== Rattus norvegicus Dtnb, Dystrobrevin beta ==

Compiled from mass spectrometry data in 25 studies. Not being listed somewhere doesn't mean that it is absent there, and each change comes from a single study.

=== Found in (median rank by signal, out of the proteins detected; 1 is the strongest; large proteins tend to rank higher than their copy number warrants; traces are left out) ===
* heart primordium  #1500 of 7200 (1 study)
* muscle  #790 of 1400 (1 study)
* spinal cord  #1300 of 3900 (2 studies, 1200 to 1500)
* lung  #1700 of 6400 (2 studies, 1500 to 1900)
* skeletal muscle  #960 of 1700 (1 study)
* heart  #1100 of 1900 (2 studies, 1000 to 1100)
* heart ventricle  #1100 of 2100 (1 study)
* submandibular gland  #1700 of 4700 (1 study)
* cardiomyocytes  #950 of 1500 (1 study)
* kidney  #2300 of 7300 (3 studies, 1700 to 2600)
* lateral septum  #1700 of 3800 (1 study)
* colon  #1200 of 1800 (1 study)
* brain  #1600 of 2800 (3 studies, 1300 to 4700)
* liver  #2500 of 3900 (2 studies, 2100 to 2900)
* glomerulus  #3600 of 6200 (1 study)
* bone marrow mesenchymal stromal cells  #4000 of 7300 (1 study)
* kidney tubules  #3800 of 5900 (1 study)
* hippocampus  #4800 of 8500 (2 studies, 4200 to 5400)
* frontal cortex  #4400 of 6700 (1 study)
* neurointermediate lobe of pituitary  #4500 of 6800 (1 study)
* INS-1E cells  #7000 of 10000 (1 study)

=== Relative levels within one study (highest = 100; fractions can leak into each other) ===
* fractions of INS-1E cells: nucleus 100, membranes 30, whole 22

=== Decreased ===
* neonatal rat ventricular myocytes in culture; Tbx18 transduction vs GFP transduction: 1.6-fold (n=5)

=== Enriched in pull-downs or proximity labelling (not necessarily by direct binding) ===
* anti-AKAP2 immunoprecipitations from primary rat cardiac fibroblasts; AKAP2 immunoprecipitation vs control IgG: quantified only in AKAP2 IP (n=3)

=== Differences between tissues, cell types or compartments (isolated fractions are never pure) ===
* Rattus norvegicus INS-1E cells; nucleus vs total lysate: 4.3-fold higher (n=3)
* Rattus norvegicus; liver vs brain: 5.6-fold lower (n=8, technical repeats)
* Rattus norvegicus; skeletal muscle vs liver, both fresh frozen: 6.9-fold higher (n=4)